## Proteins in membrane-enriched fractions of human fusion-positive alveolar rhabdomyosarcoma cell lines (rows 1–318 of 4457)

Alveolar rhabdomyosarcoma is a childhood soft-tissue cancer that usually carries a PAX3-FOXO1 or PAX7-FOXO1 gene fusion, which drives a muscle-precursor programme. Several fusion-positive lines were grown in serum-containing medium. Their membranes were enriched by differential centrifugation with high-salt and carbonate washes to search for surface targets for antibody-based therapy.

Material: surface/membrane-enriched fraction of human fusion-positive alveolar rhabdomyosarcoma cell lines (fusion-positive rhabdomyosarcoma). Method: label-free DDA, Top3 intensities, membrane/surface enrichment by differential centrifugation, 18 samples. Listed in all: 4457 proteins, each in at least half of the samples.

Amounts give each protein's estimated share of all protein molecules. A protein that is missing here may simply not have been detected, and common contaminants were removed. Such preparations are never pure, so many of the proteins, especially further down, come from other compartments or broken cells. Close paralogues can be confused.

Tubulin beta-4B chain (TUBB4B) [10%, known location: cytoplasm and cytoskeleton]
Tubulin alpha-1B chain (TUBA1B) [8.8%, known location: cytoplasm and cytoskeleton]
Tubulin beta chain (TUBB) [5.4%, known location: cytoplasm and cytoskeleton]
Elongation factor 1-alpha 1 (EEF1A1/EEF1A1P5) [1.4%, known location: cytoplasm and nucleus]
Vimentin (VIM) [1.4%, known location: cytoplasm and cytoskeleton]
Heterogeneous nuclear ribonucleoprotein M (HNRNPM) [1.1%, known location: nucleus and nucleolus]
Histone H4 (H4C1) [0.94%, known location: nucleus and chromosome]
Annexin A6 (ANXA6) [0.88%, known location: cytoplasm and melanosome]
Heat shock protein HSP 90-beta (HSP90AB1) [0.87%, known location: cytoplasm and melanosome]
Histone H2A type 2-A (H2AC18/H2AC20) [0.85%, known location: nucleus and chromosome]
Annexin A2 (ANXA2) [0.83%, known location: secreted and extracellular space]
Large ribosomal subunit protein uL4 (RPL4) [0.74%, known location: cytoplasm]
Tubulin alpha-1C chain (TUBA1C) [0.72%, known location: cytoplasm and cytoskeleton]
Matrin-3 (MATR3) [0.65%, known location: nucleus]
Actin, cytoplasmic 2 (ACTG1) [0.65%, known location: cytoplasm and cytoskeleton]
Heterogeneous nuclear ribonucleoprotein U (HNRNPU) [0.61%, known location: nucleus and chromosome]
Heterogeneous nuclear ribonucleoproteins C1/C2 (HNRNPC) [0.53%, known location: nucleus]
Nucleophosmin (NPM1) [0.53%, known location: nucleus and nucleolus]
Heterogeneous nuclear ribonucleoprotein H (HNRNPH1) [0.51%, known location: nucleus and nucleoplasm]
Tubulin beta-4A chain (TUBB4A) [0.48%, known location: cytoplasm and cytoskeleton]
Heterogeneous nuclear ribonucleoprotein K (HNRNPK) [0.48%, known location: cytoplasm and nucleus]
Large ribosomal subunit protein eL6 (RPL6) [0.47%, known location: cytoplasm and cytosol]
Heat shock cognate 71 kDa protein (HSPA8) [0.45%, known location: cytoplasm and melanosome]
Small ribosomal subunit protein eS8 (RPS8) [0.45%, known location: cytoplasm and membrane]
Annexin A5 (ANXA5) [0.43%]
Histone H2B type 1-M (H2BC14/H2BC15/H2BC9/…) [0.43%, known location: nucleus and chromosome]
Nucleolin (NCL) [0.42%, known location: nucleus and nucleolus]
Tubulin alpha-1A chain (TUBA1A) [0.42%, known location: cytoplasm and cytoskeleton]
Transferrin receptor protein 1 (TFRC) [0.41%, known location: cell membrane and melanosome]
Heterogeneous nuclear ribonucleoproteins A2/B1 (HNRNPA2B1) [0.41%, known location: nucleus and nucleoplasm]
Large ribosomal subunit protein uL1 (RPL10A) [0.39%, known location: cytoplasm]
Heterogeneous nuclear ribonucleoprotein A1 (HNRNPA1) [0.38%, known location: nucleus and cytoplasm]
Large ribosomal subunit protein eL8 (RPL7A) [0.37%, known location: cytoplasm]
Large ribosomal subunit protein eL21 (RPL21) [0.37%, known location: cytoplasm and cytosol]
Reticulon-4 (RTN4) [0.37%, known location: endoplasmic reticulum and cell membrane]
Large ribosomal subunit protein uL10 (RPLP0/RPLP0P6) [0.36%, known location: nucleus and cytoplasm]
Calnexin (CANX) [0.36%, known location: endoplasmic reticulum and mitochondrion]
Large ribosomal subunit protein uL30 (RPL7) [0.36%, known location: cytoplasm]
ATP synthase F(1) complex subunit alpha, mitochondrial (ATP5F1A) [0.35%, known location: mitochondrion and cell membrane]
Annexin A1 (ANXA1) [0.33%, known location: nucleus and cytoplasm]
Dolichyl-diphosphooligosaccharide--protein glycosyltransferase subunit 2 (RPN2) [0.32%, known location: endoplasmic reticulum]
Large ribosomal subunit protein uL3 (RPL3) [0.31%, known location: nucleus and nucleolus]
Small ribosomal subunit protein uS2 (RPSA) [0.3%, known location: cell membrane and cytoplasm]
Cytoskeleton-associated protein 4 (CKAP4) [0.29%, known location: endoplasmic reticulum and cell membrane]
Heterogeneous nuclear ribonucleoprotein L (HNRNPL) [0.28%, known location: nucleus and nucleoplasm]
Large ribosomal subunit protein uL18 (RPL5) [0.28%, known location: cytoplasm and nucleus]
Large ribosomal subunit protein eL18 (RPL18) [0.26%, known location: cytoplasm and cytosol]
Small ribosomal subunit protein eS1 (RPS3A) [0.26%, known location: cytoplasm and nucleus]
Large ribosomal subunit protein eL13 (RPL13) [0.25%, known location: cytoplasm]
Small ribosomal subunit protein uS4 (RPS9) [0.25%, known location: cytoplasm and nucleus]
Endoplasmic reticulum chaperone BiP (HSPA5) [0.25%, known location: endoplasmic reticulum and melanosome]
Non-POU domain-containing octamer-binding protein (NONO) [0.25%, known location: nucleus and nucleolus]
Dolichyl-diphosphooligosaccharide--protein glycosyltransferase subunit 1 (RPN1) [0.25%, known location: endoplasmic reticulum and melanosome]
Small ribosomal subunit protein uS3 (RPS3) [0.24%, known location: cytoplasm and nucleus]
Non-selective voltage-gated ion channel VDAC2 (VDAC2) [0.24%, known location: mitochondrion and membrane]
Mucin-19 (MUC19) [0.24%, known location: secreted]
Large ribosomal subunit protein eL24 (RPL24) [0.24%, known location: cytoplasm]
Nestin (NES) [0.23%]
Amino acid transporter heavy chain SLC3A2 (SLC3A2) [0.23%, known location: apical cell membrane and cell membrane]
Cation-dependent mannose-6-phosphate receptor (M6PR) [0.22%, known location: lysosome]
Large ribosomal subunit protein uL11 (RPL12) [0.22%, known location: cytoplasm]
ADP/ATP translocase 3 (SLC25A6) [0.22%, known location: mitochondrion and membrane]
Secretory carrier-associated membrane protein 3 (SCAMP3) [0.22%, known location: membrane]
Small ribosomal subunit protein uS7 (RPS5) [0.21%, known location: cytoplasm and nucleus]
ATP-dependent RNA helicase A (DHX9) [0.21%, known location: nucleus and nucleoplasm]
Histone H3.2 (H3C15) [0.2%, known location: nucleus and chromosome]
Protein ERGIC-53 (LMAN1) [0.2%, known location: endoplasmic reticulum and Golgi]
Desmin (DES) [0.2%, known location: cytoplasm and myofibril]
Small ribosomal subunit protein eS6 (RPS6) [0.2%, known location: cytoplasm and nucleus]
Interleukin enhancer-binding factor 2 (ILF2) [0.2%, known location: nucleus and nucleolus]
Leucine-rich repeat-containing protein 59 (LRRC59) [0.2%, known location: microsome membrane and endoplasmic reticulum]
ATP synthase F(1) complex subunit beta, mitochondrial (ATP5F1B) [0.2%, known location: mitochondrion]
Tubulin beta-2B chain (TUBB2B) [0.2%, known location: cytoplasm and cytoskeleton]
Y-box-binding protein 1 (YBX1) [0.19%, known location: cytoplasm and nucleus]
Probable ATP-dependent RNA helicase DDX5 (DDX5) [0.19%, known location: nucleus and nucleolus]
Ras-related protein Rab-7a (RAB7A) [0.18%, known location: cytoplasmic vesicle and phagosome membrane]
Large ribosomal subunit protein uL2 (RPL8) [0.18%, known location: cytoplasm]
Clathrin heavy chain 1 (CLTC) [0.18%, known location: cytoplasmic vesicle membrane and membrane]
Prohibitin-2 (PHB2) [0.18%, known location: mitochondrion and cytoplasm]
Ras-related protein Rab-1B (RAB1B) [0.18%, known location: cytoplasm and membrane]
Integrin beta-1 (ITGB1) [0.18%, known location: cell membrane and cell projection]
Sarcoplasmic/endoplasmic reticulum calcium ATPase 2 (ATP2A2) [0.18%, known location: endoplasmic reticulum and sarcoplasmic reticulum membrane]
Small ribosomal subunit protein uS5 (RPS2) [0.17%, known location: cytoplasm and nucleus]
Small ribosomal subunit protein eS4, X isoform (RPS4X) [0.17%, known location: cytoplasm and nucleus]
Glyceraldehyde-3-phosphate dehydrogenase (GAPDH) [0.17%, known location: cytoplasm and cytosol]
Ubiquitin-ribosomal protein eS31 fusion protein (RPS27A/UBB/UBC) [0.17%, known location: cytoplasm and nucleus]
Polyadenylate-binding protein 1 (PABPC1) [0.17%, known location: cytoplasm and stress granule]
Heterogeneous nuclear ribonucleoprotein Q (SYNCRIP) [0.17%, known location: cytoplasm and microsome]
Non-selective voltage-gated ion channel VDAC1 (VDAC1) [0.16%, known location: mitochondrion and cell membrane]
Large ribosomal subunit protein uL13 (RPL13A) [0.16%, known location: cytoplasm]
Flotillin-1 (FLOT1) [0.16%, known location: cell membrane and endosome]
Splicing factor, proline- and glutamine-rich (SFPQ) [0.16%, known location: nucleus and cytoplasm]
Actin, alpha cardiac muscle 1 (ACTC1/ACTA2/ACTG2) [0.16%, known location: cytoplasm and cytoskeleton]
Lysosome membrane protein 2 (SCARB2) [0.16%, known location: lysosome]
Prohibitin 1 (PHB1) [0.16%, known location: mitochondrion and nucleus]
Large ribosomal subunit protein uL15 (RPL27A) [0.16%, known location: cytoplasm]
Sodium/potassium-transporting ATPase subunit alpha-1 (ATP1A1) [0.16%, known location: cell membrane and basolateral cell membrane]
Heat shock protein HSP 90-alpha (HSP90AA1) [0.16%, known location: nucleus and cytoplasm]
60 kDa heat shock protein, mitochondrial (HSPD1) [0.15%, known location: mitochondrion]
Large ribosomal subunit protein uL16 (RPL10) [0.15%, known location: cytoplasm]
Transmembrane emp24 domain-containing protein 9 (TMED9) [0.15%, known location: endoplasmic reticulum and Golgi]
Polypyrimidine tract-binding protein 1 (PTBP1) [0.15%, known location: nucleus]
Eukaryotic initiation factor 4A-III (EIF4A3) [0.14%, known location: nucleus and cytoplasm]
Small ribosomal subunit protein RACK1 (RACK1) [0.14%, known location: cell membrane and cytoplasm]
Large ribosomal subunit protein uL5 (RPL11) [0.14%, known location: nucleus and nucleolus]
Fatty acid CoA ligase Acsl3 (ACSL3) [0.14%, known location: mitochondrion and peroxisome]
Dolichyl-diphosphooligosaccharide--protein glycosyltransferase 48 kDa subunit (DDOST) [0.14%, known location: endoplasmic reticulum]
Vesicle-trafficking protein SEC22b (SEC22B) [0.14%, known location: endoplasmic reticulum and Golgi]
Clathrin interactor 1 (CLINT1) [0.13%, known location: cytoplasm and perinuclear region]
Small ribosomal subunit protein uS13 (RPS18) [0.13%, known location: cytoplasm]
Basigin (BSG) [0.13%, known location: melanosome and cell membrane]
Interleukin enhancer-binding factor 3 (ILF3) [0.13%, known location: nucleus and nucleolus]
Large ribosomal subunit protein P2 (RPLP2) [0.13%]
Heterogeneous nuclear ribonucleoprotein D0 (HNRNPD) [0.13%, known location: nucleus and cytoplasm]
Tubulin alpha-4A chain (TUBA4A) [0.13%, known location: cytoplasm and cytoskeleton]
Poly(rC)-binding protein 1 (PCBP1) [0.13%, known location: nucleus and cytoplasm]
Secretory carrier-associated membrane protein 1 (SCAMP1) [0.12%, known location: Golgi and recycling endosome membrane]
RNA-binding protein Raly (RALY) [0.12%, known location: nucleus]
Tubulin beta-6 chain (TUBB6) [0.12%, known location: cytoplasm and cytoskeleton]
Exportin-2 (CSE1L) [0.12%, known location: cytoplasm and nucleus]
Heterogeneous nuclear ribonucleoprotein H3 (HNRNPH3) [0.12%, known location: nucleus]
T-complex protein 1 subunit beta (CCT2) [0.12%, known location: cytoplasm]
Small ribosomal subunit protein uS17 (RPS11) [0.12%, known location: cytoplasm and nucleus]
ADP/ATP translocase 2 (SLC25A5) [0.12%, known location: mitochondrion and membrane]
Large ribosomal subunit protein eL19 (RPL19) [0.12%, known location: cytoplasm]
DnaJ homolog subfamily A member 1 (DNAJA1) [0.12%, known location: membrane and cytoplasm]
Cell cycle and apoptosis regulator protein 2 (CCAR2) [0.12%, known location: nucleus and cytoplasm]
Small ribosomal subunit protein eS19 (RPS19) [0.12%, known location: cytoplasm and nucleus]
RNA-binding protein FUS (FUS) [0.12%, known location: nucleus]
Enhancer of mRNA-decapping protein 4 (EDC4) [0.11%, known location: cytoplasm and p-body]
RNA-binding motif protein, X chromosome (RBMX) [0.11%, known location: nucleus]
Mesoderm-specific transcript homolog protein (MEST) [0.11%, known location: endoplasmic reticulum]
ELAV-like protein 1 (ELAVL1) [0.11%, known location: cytoplasm and nucleus]
Heterogeneous nuclear ribonucleoprotein A3 (HNRNPA3) [0.11%, known location: nucleus]
Poly(rC)-binding protein 2 (PCBP2) [0.11%, known location: nucleus and cytoplasm]
Non-selective voltage-gated ion channel VDAC3 (VDAC3) [0.11%, known location: mitochondrion and membrane]
Eukaryotic initiation factor 4A-I (EIF4A1) [0.11%, known location: cytoplasm and perinuclear region]
Surfeit locus protein 4 (SURF4) [0.11%, known location: endoplasmic reticulum and Golgi]
Small ribosomal subunit protein uS15 (RPS13) [0.11%, known location: cytoplasm and nucleus]
D-3-phosphoglycerate dehydrogenase (PHGDH) [0.1%]
Transmembrane 9 superfamily member 4 (TM9SF4) [0.1%, known location: membrane and Golgi]
Small ribosomal subunit protein eS25 (RPS25) [0.1%, known location: cytoplasm]
Vesicular integral-membrane protein VIP36 (LMAN2) [0.1%, known location: endoplasmic reticulum and Golgi]
Heterogeneous nuclear ribonucleoprotein R (HNRNPR) [0.1%, known location: nucleus and microsome]
Serine/arginine-rich splicing factor 3 (SRSF3) [0.1%, known location: nucleus and cytoplasm]
Heat shock protein beta-1 (HSPB1) [0.1%, known location: cytoplasm and nucleus]
ATPase family AAA domain-containing protein 3A (ATAD3A) [0.1%, known location: mitochondrion]
Ras-related protein Rab-6A (RAB6A) [0.099%, known location: Golgi and cytoplasmic vesicle]
Eukaryotic translation initiation factor 3 subunit A (EIF3A) [0.099%, known location: cytoplasm]
Large ribosomal subunit protein eL36 (RPL36) [0.097%, known location: cytoplasm and cytosol]
ATP synthase peripheral stalk subunit b, mitochondrial (ATP5PB) [0.096%, known location: mitochondrion]
Putative divalent cation/proton antiporter TMEM165 (TMEM165) [0.095%, known location: Golgi]
Poly(U)-binding-splicing factor PUF60 (PUF60) [0.095%, known location: nucleus]
Large ribosomal subunit protein uL24 (RPL26) [0.095%, known location: cytoplasm]
Ras-related protein Rab-14 (RAB14) [0.094%, known location: recycling endosome and early endosome membrane]
Small ribosomal subunit protein eS7 (RPS7) [0.093%, known location: cytoplasm and cytoskeleton]
Large ribosomal subunit protein eL27 (RPL27) [0.093%, known location: cytoplasm and cytosol]
T-complex protein 1 subunit gamma (CCT3) [0.092%, known location: cytoplasm]
Serpin H1 (SERPINH1) [0.092%, known location: endoplasmic reticulum]
Monocarboxylate transporter 1 (SLC16A1) [0.092%, known location: cell membrane and basolateral cell membrane]
Large ribosomal subunit protein uL22 (RPL17) [0.092%, known location: cytoplasm]
Adipocyte plasma membrane-associated protein (APMAP) [0.091%, known location: membrane]
Sodium/potassium-transporting ATPase subunit beta-3 (ATP1B3) [0.09%, known location: apical cell membrane and basolateral cell membrane]
Small ribosomal subunit protein eS17 (RPS17) [0.09%, known location: cytoplasm and nucleus]
Flotillin-2 (FLOT2) [0.09%, known location: cell membrane and membrane]
Large ribosomal subunit protein eL14 (RPL14) [0.088%, known location: cytoplasm]
B-cell receptor-associated protein 31 (BCAP31) [0.088%, known location: endoplasmic reticulum]
Vesicle-associated membrane protein 2 (VAMP2) [0.087%, known location: cytoplasmic vesicle and secretory vesicle]
Sterol-4-alpha-carboxylate 3-dehydrogenase, decarboxylating (NSDHL) [0.087%, known location: endoplasmic reticulum and lipid droplet]
Probable ATP-dependent RNA helicase DDX17 (DDX17) [0.085%, known location: nucleus and nucleolus]
Guanine nucleotide-binding protein G(i) subunit alpha-2 (GNAI2) [0.085%, known location: cytoplasm and cytoskeleton]
Electrogenic aspartate/glutamate antiporter SLC25A13, mitochondrial (SLC25A13) [0.084%, known location: mitochondrion]
Elongation factor 1-gamma (EEF1G) [0.084%]
Spliceosome RNA helicase DDX39B (DDX39B) [0.083%, known location: nucleus and cytoplasm]
Splicing factor 3B subunit 2 (SF3B2) [0.083%, known location: nucleus]
Small ribosomal subunit protein uS10 (RPS20) [0.082%, known location: cytoplasm]
Large ribosomal subunit protein uL14 (RPL23) [0.082%, known location: cytoplasm]
Y-box-binding protein 3 (YBX3) [0.081%, known location: cytoplasm and nucleus]
Small ribosomal subunit protein uS11 (RPS14) [0.081%, known location: cytoplasm and nucleus]
NADH-cytochrome b5 reductase 3 (CYB5R3) [0.081%, known location: endoplasmic reticulum and mitochondrion]
Signal recognition particle receptor subunit beta (SRPRB) [0.081%, known location: endoplasmic reticulum]
Ras-related protein Rab-2A (RAB2A) [0.081%, known location: endoplasmic reticulum and melanosome]
Solute carrier family 2, facilitated glucose transporter member 1 (SLC2A1) [0.08%, known location: cell membrane and melanosome]
Syntaxin-7 (STX7) [0.08%, known location: early endosome membrane]
Sodium-coupled neutral amino acid symporter 2 (SLC38A2) [0.08%, known location: cell membrane]
Large ribosomal subunit protein eL28 (RPL28) [0.079%, known location: cytoplasm]
Voltage-gated monoatomic cation channel TMEM109 (TMEM109) [0.079%, known location: nucleus and endoplasmic reticulum]
Prelamin-A/C (LMNA) [0.078%, known location: nucleus and nucleoplasm]
Eukaryotic translation initiation factor 3 subunit D (EIF3D) [0.077%, known location: cytoplasm]
THO complex subunit 4 (ALYREF) [0.077%, known location: nucleus and cytoplasm]
Calpain-6 (CAPN6) [0.077%, known location: cytoplasm and perinuclear region]
Solute carrier family 25 member 3 (SLC25A3) [0.077%, known location: mitochondrion]
Large ribosomal subunit protein eL20 (RPL18A) [0.076%, known location: cytoplasm]
Lysosome-associated membrane glycoprotein 1 (LAMP1) [0.076%, known location: lysosome and endosome membrane]
Large ribosomal subunit protein uL29 (RPL35) [0.075%, known location: cytoplasm]
Tubulin beta-3 chain (TUBB3) [0.075%, known location: cytoplasm and cytoskeleton]
Stomatin-like protein 2, mitochondrial (STOML2) [0.074%, known location: cell membrane and mitochondrion]
Splicing factor 3B subunit 1 (SF3B1) [0.074%, known location: nucleus]
Insulin-like growth factor 2 mRNA-binding protein 1 (IGF2BP1) [0.074%, known location: nucleus and cytoplasm]
Guanine nucleotide-binding protein G(I)/G(S)/G(T) subunit beta-2 (GNB2) [0.074%, known location: cytoplasm and perinuclear region]
Eukaryotic translation initiation factor 3 subunit F (EIF3F) [0.074%, known location: cytoplasm]
U1 small nuclear ribonucleoprotein A (SNRPA) [0.073%, known location: nucleus]
Polyadenylate-binding protein 4 (PABPC4) [0.073%, known location: cytoplasm]
Transmembrane emp24 domain-containing protein 10 (TMED10) [0.072%, known location: endoplasmic reticulum and Golgi]
Annexin A7 (ANXA7) [0.072%]
Neural cell adhesion molecule 1 (NCAM1) [0.072%, known location: cell membrane and secreted]
Ras-related protein Rab-5C (RAB5C) [0.072%, known location: cell membrane and early endosome membrane]
Nucleosome assembly protein 1-like 1 (NAP1L1) [0.072%, known location: nucleus and melanosome]
NADPH--cytochrome P450 reductase (POR) [0.071%, known location: endoplasmic reticulum]
Vesicle-associated membrane protein-associated protein B/C (VAPB) [0.071%, known location: endoplasmic reticulum]
Large ribosomal subunit protein P1 (RPLP1) [0.071%]
TAR DNA-binding protein 43 (TARDBP) [0.071%, known location: nucleus and cytoplasm]
Eukaryotic translation initiation factor 3 subunit L (EIF3L) [0.071%, known location: cytoplasm]
Plasma membrane calcium-transporting ATPase 1 (ATP2B1) [0.07%, known location: cell membrane and basolateral cell membrane]
Far upstream element-binding protein 3 (FUBP3) [0.07%, known location: nucleus]
Small ribosomal subunit protein eS10 (RPS10) [0.069%, known location: cytoplasm and nucleus]
Ragulator complex protein LAMTOR1 (LAMTOR1) [0.069%, known location: lysosome and late endosome membrane]
Secretory carrier-associated membrane protein 2 (SCAMP2) [0.069%, known location: Golgi and recycling endosome membrane]
Perilipin-3 (PLIN3) [0.069%, known location: lipid droplet and endosome membrane]
KH domain-containing, RNA-binding, signal transduction-associated protein 1 (KHDRBS1) [0.067%, known location: nucleus and cytoplasm]
Guanine nucleotide-binding protein G(I)/G(S)/G(T) subunit beta-1 (GNB1) [0.067%]
Protein transport protein Sec23A (SEC23A) [0.067%, known location: cytoplasmic vesicle and copii-coated vesicle membrane]
Small ribosomal subunit protein uS9 (RPS16) [0.066%, known location: cytoplasm and nucleus]
Transcription intermediary factor 1-beta (TRIM28) [0.066%, known location: nucleus]
ATP-dependent RNA helicase DDX3X (DDX3X) [0.066%, known location: cell membrane and nucleus]
Ras-related protein Rap-1b (RAP1B/RAP1BL) [0.066%, known location: cell membrane and cytoplasm]
Extended synaptotagmin-1 (ESYT1) [0.066%, known location: endoplasmic reticulum and cell membrane]
Endoplasmin (HSP90B1) [0.066%, known location: endoplasmic reticulum and sarcoplasmic reticulum lumen]
Golgi apparatus protein 1 (GLG1) [0.066%, known location: Golgi and cytoplasm]
CD63 antigen (CD63) [0.065%, known location: cell membrane and lysosome]
T-complex protein 1 subunit delta (CCT4) [0.064%, known location: cytoplasm and melanosome]
Protein transport protein Sec31A (SEC31A) [0.064%, known location: cytoplasm and cytoplasmic vesicle]
Protein disulfide-isomerase A3 (PDIA3) [0.064%, known location: endoplasmic reticulum and melanosome]
Heterogeneous nuclear ribonucleoprotein D-like (HNRNPDL) [0.064%, known location: nucleus and cytoplasm]
Ran GTPase-activating protein 1 (RANGAP1) [0.062%, known location: cytoplasm and nucleus]
Large ribosomal subunit protein uL6 (RPL9) [0.062%, known location: cytoplasm]
Protein disulfide-isomerase A6 (PDIA6) [0.062%, known location: endoplasmic reticulum and cell membrane]
Equilibrative nucleoside transporter 1 (SLC29A1) [0.062%, known location: basolateral cell membrane and apical cell membrane]
Cytochrome b5 type B (CYB5B) [0.062%, known location: mitochondrion]
Trifunctional enzyme subunit alpha, mitochondrial (HADHA) [0.061%, known location: mitochondrion]
Casein kinase II subunit alpha (CSNK2A1/CSNK2A3) [0.061%, known location: nucleus]
Syntaxin-12 (STX12) [0.061%, known location: endosome membrane and Golgi]
SERPINE1 mRNA-binding protein 1 (SERBP1) [0.061%, known location: cytoplasm and nucleus]
High mobility group protein B1 (HMGB1) [0.061%, known location: nucleus and chromosome]
Eukaryotic translation initiation factor 4 gamma 1 (EIF4G1) [0.061%, known location: cytoplasm and nucleus]
Eukaryotic translation initiation factor 3 subunit C (EIF3C/EIF3CL) [0.061%, known location: cytoplasm]
Coatomer subunit delta (ARCN1) [0.06%, known location: cytoplasm and Golgi]
Enhancer of rudimentary homolog (ERH) [0.06%, known location: nucleus]
Myosin-9 (MYH9) [0.06%, known location: cytoplasm and cytoskeleton]
U5 small nuclear ribonucleoprotein 200 kDa helicase (SNRNP200) [0.06%, known location: nucleus]
Endoplasmic reticulum resident protein 44 (ERP44) [0.059%, known location: endoplasmic reticulum]
Transmembrane 9 superfamily member 3 (TM9SF3) [0.059%, known location: membrane]
Tripartite motif-containing protein 72 (TRIM72) [0.058%, known location: cell membrane and sarcolemma]
DNA replication licensing factor MCM7 (MCM7) [0.058%, known location: nucleus and chromosome]
T-complex protein 1 subunit theta (CCT8) [0.058%, known location: cytoplasm and cytoskeleton]
Rho guanine nucleotide exchange factor 2 (ARHGEF2) [0.057%, known location: cytoplasm and cytoskeleton]
Dolichyl-diphosphooligosaccharide--protein glycosyltransferase subunit STT3A (STT3A) [0.057%, known location: endoplasmic reticulum]
Small ribosomal subunit protein eS24 (RPS24) [0.057%, known location: cytoplasm and nucleus]
Polypeptide N-acetylgalactosaminyltransferase 2 (GALNT2) [0.055%, known location: Golgi and secreted]
Importin-7 (IPO7) [0.055%, known location: cytoplasm and nucleus]
Nicastrin (NCSTN) [0.055%, known location: membrane and cytoplasmic vesicle membrane]
Glycogen [starch] synthase, muscle (GYS1) [0.055%]
Moesin (MSN) [0.055%, known location: cell membrane and cytoplasm]
Ras-related protein Rab-1A (RAB1A) [0.055%, known location: Golgi and endoplasmic reticulum]
Peptidyl-prolyl cis-trans isomerase B (PPIB) [0.055%, known location: virion and endoplasmic reticulum]
Serine/arginine-rich splicing factor 7 (SRSF7) [0.054%, known location: nucleus and cytoplasm]
Probable ATP-dependent RNA helicase DDX6 (DDX6) [0.054%, known location: cytoplasm and p-body]
Poly [ADP-ribose] polymerase 1 (PARP1) [0.054%, known location: chromosome and nucleus]
DNA replication licensing factor MCM3 (MCM3) [0.054%, known location: nucleus and chromosome]
Eukaryotic translation initiation factor 3 subunit E (EIF3E) [0.054%, known location: cytoplasm and nucleus]
Transmembrane emp24 domain-containing protein 4 (TMED4) [0.053%, known location: endoplasmic reticulum]
Peptidyl-prolyl cis-trans isomerase A (PPIA) [0.053%, known location: cytoplasm and secreted]
NAD(P) transhydrogenase, mitochondrial (NNT) [0.053%, known location: mitochondrion]
Splicing factor U2AF 65 kDa subunit (U2AF2) [0.053%, known location: nucleus]
Splicing factor 3A subunit 3 (SF3A3) [0.052%, known location: nucleus]
H(+)/Cl(-) exchange transporter 5 (CLCN5) [0.052%, known location: Golgi and endosome membrane]
Insulin-like growth factor 2 mRNA-binding protein 3 (IGF2BP3) [0.052%, known location: nucleus and cytoplasm]
T-complex protein 1 subunit alpha (TCP1) [0.052%, known location: cytoplasm and cytosol]
Protein kinase C alpha type (PRKCA) [0.051%, known location: cytoplasm and cell membrane]
Importin subunit beta-1 (KPNB1) [0.051%, known location: cytoplasm and nucleus]
Pre-mRNA-processing factor 19 (PRPF19) [0.051%, known location: nucleus and nucleoplasm]
Protein LYRIC (MTDH) [0.051%, known location: endoplasmic reticulum and nucleus]
Transmembrane emp24 domain-containing protein 7 (TMED7) [0.05%, known location: endoplasmic reticulum and Golgi]
Signal peptide peptidase (HM13) [0.05%, known location: endoplasmic reticulum and membrane]
Sideroflexin-1 (SFXN1) [0.049%, known location: mitochondrion]
Protein FAM3C (FAM3C) [0.049%, known location: secreted and cytoplasmic vesicle]
Copine-1 (CPNE1) [0.049%, known location: nucleus and cytoplasm]
ATP synthase F(1) complex subunit gamma, mitochondrial (ATP5F1C) [0.049%, known location: mitochondrion]
Splicing factor 3A subunit 1 (SF3A1) [0.049%, known location: nucleus]
Vesicle transport protein GOT1B (GOLT1B) [0.049%, known location: Golgi]
Pre-B-cell leukemia transcription factor-interacting protein 1 (PBXIP1) [0.048%, known location: cytoplasm and cytoskeleton]
116 kDa U5 small nuclear ribonucleoprotein component (EFTUD2) [0.048%, known location: nucleus]
Protein RER1 (RER1) [0.048%, known location: Golgi]
Lamin-B1 (LMNB1) [0.048%, known location: nucleus]
Erlin-1 (ERLIN1) [0.048%, known location: endoplasmic reticulum]
ATP synthase peripheral stalk subunit d, mitochondrial (ATP5PD) [0.048%, known location: mitochondrion]
RNA-splicing ligase RtcB homolog (RTCB) [0.048%, known location: nucleus and cytoplasm]
Heterogeneous nuclear ribonucleoprotein U-like protein 2 (HNRNPUL2) [0.048%, known location: nucleus]
Structural maintenance of chromosomes protein 2 (SMC2) [0.047%, known location: nucleus and cytoplasm]
Pyruvate kinase PKM (PKM) [0.047%, known location: cytoplasm and nucleus]
MICOS complex subunit MIC60 (IMMT) [0.047%, known location: mitochondrion]
Heterogeneous nuclear ribonucleoprotein A0 (HNRNPA0) [0.047%, known location: nucleus]
RuvB-like 1 (RUVBL1) [0.047%, known location: nucleus and nucleoplasm]
Protein phosphatase 1G (PPM1G) [0.047%, known location: cytoplasm and membrane]
Coatomer subunit alpha (COPA) [0.047%, known location: cytoplasm and Golgi]
Delta(14)-sterol reductase LBR (LBR) [0.046%, known location: nucleus and endoplasmic reticulum]
Nascent polypeptide-associated complex subunit alpha, muscle-specific form (NACA) [0.046%, known location: cytoplasm and nucleus]
Staphylococcal nuclease domain-containing protein 1 (SND1) [0.046%, known location: cytoplasm and nucleus]
T-complex protein 1 subunit zeta (CCT6A) [0.046%, known location: cytoplasm]
CD81 antigen (CD81) [0.046%, known location: cell membrane and basolateral cell membrane]
Ras-related C3 botulinum toxin substrate 1 (RAC1) [0.046%, known location: cell membrane and melanosome]
ADP-ribosylation factor-like protein 6-interacting protein 1 (ARL6IP1) [0.046%, known location: endomembrane system and endoplasmic reticulum]
Eukaryotic translation initiation factor 2 subunit 3 (EIF2S3/EIF2S3B) [0.045%, known location: cytoplasm and cytosol]
Sortilin (SORT1) [0.045%, known location: Golgi and endosome membrane]
Endoplasmic reticulum-Golgi intermediate compartment protein 1 (ERGIC1) [0.045%, known location: endoplasmic reticulum and Golgi]
Neutral alpha-glucosidase AB (GANAB) [0.045%, known location: endoplasmic reticulum and Golgi]
Serine/arginine-rich splicing factor 2 (SRSF2) [0.045%, known location: nucleus and nucleoplasm]
Large ribosomal subunit protein eL30 (RPL30) [0.044%, known location: cytoplasm]

Besides tubulins and annexins, the top of the list is rich in heterogeneous nuclear ribonucleoproteins, histones, nucleolin, nucleophosmin and ribosomal proteins. This shows the fraction carries substantial nuclear and ribosomal material and is far from pure plasma membrane. The transferrin receptor is among the more abundant true surface proteins. The 18 replicates are three repeat preparations from each of six cell lines, not 18 independent tumours.